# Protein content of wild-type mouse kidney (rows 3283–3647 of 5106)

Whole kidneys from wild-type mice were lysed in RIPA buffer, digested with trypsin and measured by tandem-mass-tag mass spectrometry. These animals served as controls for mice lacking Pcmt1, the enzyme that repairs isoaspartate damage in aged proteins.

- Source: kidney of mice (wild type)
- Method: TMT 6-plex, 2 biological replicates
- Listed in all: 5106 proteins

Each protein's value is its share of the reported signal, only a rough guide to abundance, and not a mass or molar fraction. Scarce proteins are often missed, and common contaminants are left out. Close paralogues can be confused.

gene,accession,abundance (ppm)
Nelfb,Q8C4Y3,20
Irf2bp1,Q8R3Y8,20
Il16,O54824,20
Cog8,Q9JJA2,20
Diaph2,O70566,20
Osbpl11,Q8CI95,20
Arhgap35,Q91YM2,20
Adck5,Q80V03,20
Fam20b,Q8VCS3,20
Ube2g1,P62254,20
Upp1,P52624,20
Dmtn,Q9WV69,20
Clcn3,P51791,20
Hdgfl3,Q9JMG7,20
Syngr1,O55100,20
Rab6b,P61294,20
Dab2ip,Q3UHC7,19
Ptprg,Q05909,19
Mmab,Q9D273,19
Arfgap3,Q9D8S3,19
Tmx3,Q8BXZ1,19
Epn2,Q8CHU3,19
Kcnj16,Q9Z307,19
Eny2,Q9JIX0,19
Smarcd1,Q61466,19
Zfyve21,Q8VCM3,19
Ankrd13a,Q80UP5,19
Dennd10,Q9D8N2,19
Aftph,Q80WT5,19
Shoc2,O88520,19
Trappc11,B2RXC1,19
Pex10,B1AUE5,19
Mark3,Q03141,19
Zfr,O88532,19
Rnaseh2a,Q9CWY8,19
Ghdc,Q99J23,19
Hmgb3,O54879,19
Cyth1,Q9QX11,19
Slc17a5,Q8BN82,19
C1galt1,Q9JJ06,19
Atp9a,O70228,19
Smg6,P61406,19
Ptgis,O35074,19
Git1,Q68FF6,19
Trir,Q9D735,19
Larp4b,Q6A0A2,19
Adcy4,Q91WF3,19
Vrk1,Q80X41,19
Cd151,O35566,19
Akt2,Q60823,19
Serpina6,Q06770,19
Comtd1,Q8BIG7,19
Yipf4,Q8C407,19
Ank2,Q8C8R3,19
Tpcn1,Q9EQJ0,19
Psme3ip1,Q91WE2,19
Nedd4l,Q8CFI0,19
Ucp1,P12242,19
Nek9,Q8K1R7,19
Cdipt,Q8VDP6,18
Bzw2,Q91VK1,18
Ggt5,Q9Z2A9,18
Cygb,Q9CX80,18
Abhd4,Q8VD66,18
Selenof,Q9ERR7,18
Micu1,Q8VCX5,18
Ndufv3,Q8BK30,18
Tars3,Q8BLY2,18
Wdr18,Q4VBE8,18
Ptma,P26350,18
Psmd10,Q9Z2X2,18
Plcb1,Q9Z1B3,18
Serpina1b,P22599,18
Thoc6,Q5U4D9,18
Nup214,Q80U93,18
Eva1b,Q8K2Y3,18
Chd2,E9PZM4,18
Prkacb,P68181,18
Ubqln1,Q8R317,18
Wipi2,Q80W47,18
Bet1,O35623,18
Uap1,Q91YN5,18
Washc2,Q6PGL7,18
Cyrib,Q921M7,18
Ddx3x,Q62167,18
Pde12,Q3TIU4,18
Gatc,Q8CBY0,18
Gigyf2,Q6Y7W8,18
Arhgef28,P97433,18
Vps4a,Q8VEJ9,18
Tax1bp3,Q9DBG9,18
Slco2a1,Q9EPT5,18
Thoc3,Q8VE80,18
Eif6,O55135,18
Mospd2,Q9CWP6,18
Bola3,Q8CEI1,18
Sirt3,Q8R104,18
Glmp,Q9JHJ3,18
Fam50a,Q9WV03,18
Mapk9,Q9WTU6,18
Map2k6,P70236,18
Cfh,P06909,18
Itgb5,O70309,18
Lrrc8d,Q8BGR2,18
Exosc6,Q8BTW3,17
Ttc39c,Q8VE09,17
Cog5,Q8C0L8,17
Lztfl1,Q9JHQ5,17
Ccdc124,Q9D8X2,17
Fam107b,Q3TGF2,17
Zfand1,Q8BFR6,17
Homer3,Q99JP6,17
Prmt5,Q8CIG8,17
Bag2,Q91YN9,17
Tmbim6,Q9D2C7,17
Phactr4,Q501J7,17
Scamp1,Q8K021,17
Nmd3,Q99L48,17
Elp1,Q7TT37,17
Ppp4r3a,Q6P2K6,17
Sltm,Q8CH25,17
Chac2,Q9CQG1,17
Chkb,O55229,17
Vps51,Q3UVL4,17
Lipe,P54310,17
Rcn3,Q8BH97,17
Cep97,Q9CZ62,17
Hcls1,P49710,17
Abca3,Q8R420,17
Hip1,Q8VD75,17
Q9CYI0,Q9CYI0,17
Pon2,Q62086,17
Pald1,P70261,17
Ncstn,P57716,17
Tp53rkb,Q99PW4,17
Isoc2b,Q9DCC7,17
Smug1,Q6P5C5,17
Tmem254,P0DN89,17
Wdr7,Q920I9,17
Sugp1,Q8CH02,17
Ddx42,Q810A7,17
Ubp1,Q811S7,17
Armc6,Q8BNU0,17
Lrrc40,Q9CRC8,17
Mocs1,Q5RKZ7,17
Ifit2,Q64112,17
Dock9,Q8BIK4,17
Itih1,Q61702,17
Stk39,Q9Z1W9,17
Ngef,Q8CHT1,17
Ppfia2,Q8BSS9,17
Ferry3,Q91YN0,17
Psmb9,P28076,17
Rhob,P62746,17
Dcp1a,Q91YD3,17
Stk25,Q9Z2W1,16
Rab32,Q9CZE3,16
Chmp3,Q9CQ10,16
Slc12a4,Q9JIS8,16
Slc6a20a,Q8VDB9,16
Cstf2,Q8BIQ5,16
Carnmt1,Q80UY1,16
Ptgfrn,Q9WV91,16
Tom1,O88746,16
Pik3c3,Q6PF93,16
Timm17a,Q9Z0V8,16
Hpca,P84075,16
Gramd1b,Q80TI0,16
Itga9,B8JK39,16
Orai1,Q8BWG9,16
Elp3,Q9CZX0,16
Adi1,Q99JT9,16
Eif1a,Q60872,16
Pelp1,Q9DBD5,16
Ireb2,Q811J3,16
Guk1,Q64520,16
Safb2,Q80YR5,16
Serbp1,Q9CY58,16
Slc25a36,Q922G0,16
Etnk1,Q9D4V0,16
Plxnb1,Q8CJH3,16
Cmc2,Q8K199,16
Cyp27a1,Q9DBG1,16
Cdc23,Q8BGZ4,16
Pin4,Q9CWW6,16
Zfyve16,Q80U44,16
Rimoc1,Q8BR90,16
Noc2l,Q9WV70,16
P01864,P01864,16
Gne,Q91WG8,16
Myo1d,Q5SYD0,16
B3glct,Q8BHT6,16
Trmt2a,Q8BNV1,16
Septin10,Q8C650,16
Myo19,Q5SV80,16
Als2,Q920R0,15
Col15a1,O35206,15
Slain2,Q8CI08,15
Frmd8,Q3UFK8,15
Daam1,Q8BPM0,15
Serping1,P97290,15
Nubp1,Q9R060,15
Cyp2e1,Q05421,15
Rnf114,Q9ET26,15
Flvcr2,Q91X85,15
Rab24,P35290,15
Rabep1,O35551,15
Nsun4,Q9CZ57,15
Plxdc2,Q9DC11,15
Phf6,Q9D4J7,15
Grb7,Q03160,15
H2bc4,Q6ZWY9,15
Slc15a2,Q9ES07,15
Maea,Q4VC33,15
Mlst8,Q9DCJ1,15
Sorbs1,Q62417,15
Snapin,Q9Z266,15
Macroh2a1,Q9QZQ8,15
Prkci,Q62074,15
Paf1,Q8K2T8,15
Bola1,Q9D8S9,15
Limch1,Q3UH68,15
Bak1,O08734,15
Stx16,Q8BVI5,15
Snx13,Q6PHS6,15
Klhl22,Q99JN2,15
Pex6,Q99LC9,15
Mtg1,Q8R2R6,15
Ssu72,Q9CY97,15
Larp1,Q6ZQ58,15
Ephb3,P54754,15
Slc30a5,Q8R4H9,15
Chd5,A2A8L1,15
Vps52,Q8C754,15
Uprt,B1AVZ0,15
Scamp5,Q9JKD3,15
Dync2h1,Q45VK7,15
Rpusd4,Q9CWX4,15
Lrrfip1,Q3UZ39,15
Osbpl2,Q8BX94,15
Arhgap10,Q6Y5D8,15
Chchd5,Q9CQP3,15
Itsn1,Q9Z0R4,15
Dpm3,Q9D1Q4,15
Rab23,P35288,15
Ppil1,Q9D0W5,15
Ascc2,Q91WR3,15
Fam91a1,Q3UVG3,15
Fibp,Q9JI19,15
Nudt13,Q8JZU0,15
Ppcdc,Q8BZB2,15
Ralgapb,Q8BQZ4,15
Usp10,P52479,14
Tyms,P07607,14
Lrrfip2,Q91WK0,14
Tmem65,Q4VAE3,14
Prorp,Q8JZY4,14
Ptdss1,Q99LH2,14
Znf512,Q69Z99,14
Nudt7,Q99P30,14
Ptpn1,P35821,14
Nck2,O55033,14
Clp1,Q99LI9,14
Cav1,P49817,14
Ado,Q6PDY2,14
Ik,Q9Z1M8,14
Smad4,P97471,14
Alkbh3,Q8K1E6,14
Ap3s2,Q8BSZ2,14
Csk,P41241,14
Mapda,Q80SY6,14
Dusp3,Q9D7X3,14
Emc4,Q9CZX9,14
P01631,P01631,14
Trappc12,Q8K2L8,14
Get4,Q9D1H7,14
Uqcc2,Q9CQY6,14
Dnajb1,Q9QYJ3,14
Prpf38a,Q4FK66,14
Sh3glb2,Q8R3V5,14
Pacc1,Q9D771,14
Atp1a2,Q6PIE5,14
Ppp6r3,Q922D4,14
Tmem205,Q91XE8,14
Cox19,Q8K0C8,14
Hat1,Q8BY71,14
Trappc2,Q9CQP2,14
Chm,Q9QXG2,14
Ly6c1,P0CW02,14
Map3k5,O35099,14
Tfip11,Q9ERA6,14
Gna14,P30677,14
Coa6,Q8BGD8,14
Lmf1,Q3U3R4,14
Piezo1,E2JF22,14
Ddx20,Q9JJY4,14
Smarcd2,Q99JR8,14
Znfx1,Q8R151,14
Siae,P70665,14
Dync1li2,Q6PDL0,14
Tmtc3,Q8BRH0,14
Mindy3,Q9CV28,14
Pip4k2a,O70172,14
Rbfox2,Q8BP71,14
Chchd4,Q8VEA4,14
Exosc2,Q8VBV3,14
Tanc1,Q0VGY8,14
Trmt10c,Q3UFY8,14
Elac2,Q80Y81,13
Dip2a,Q8BWT5,13
Sult1b1,Q9QWG7,13
Wwox,Q91WL8,13
Tpd52l1,O54818,13
Ugt2a3,Q8BWQ1,13
Hnf1a,P22361,13
Col6a1,Q04857,13
Mocs2,Q9Z223,13
Vkorc1,Q9CRC0,13
Tmem176b,Q9R1Q6,13
Spcs1,Q9D958,13
Med23,Q80YQ2,13
Tmem214,Q8BM55,13
Rab33b,O35963,13
Ints3,Q7TPD0,13
Islr,Q6GU68,13
Slc29a1,Q9JIM1,13
Pus10,Q9D3U0,13
Ppp1r8,Q8R3G1,13
Smim1,P0C8K7,13
Lrch4,Q921G6,13
Ubac2,Q8R1K1,13
Rnf40,Q3U319,13
Sigirr,Q9JLZ8,13
Fadd,Q61160,13
Hook2,Q7TMK6,13
Tomm20,Q9DCC8,13
Prpf38b,Q80SY5,13
H3-5,P02301,13
Cirbp,P60824,13
Atp2a3,Q64518,13
Elmo3,Q8BYZ7,13
Pym1,Q8CHP5,13
Tomm5,B1AXP6,13
Taok1,Q5F2E8,13
Srp9,P49962,13
Cdh15,P33146,13
Twf2,Q9Z0P5,13
Mrps12,O35680,13
Trabd,Q99JY4,13
Selenom,Q8VHC3,13
Snx30,Q8CE50,13
Sdhaf4,Q8BTE0,13
Mfsd10,Q9D2V8,13
Mtif3,Q9CZD5,13
S100a9,P31725,13
Fnbp1l,Q8K012,13
Ciao2b,Q9D187,13
Sult1a1,P52840,13
Pik3cb,Q8BTI9,13
Sh3bp1,P55194,13
Prpf19,Q99KP6,13
Paxbp1,P58501,13
Map4k3,Q99JP0,13
Pard3,Q99NH2,13
Polr2e,Q80UW8,13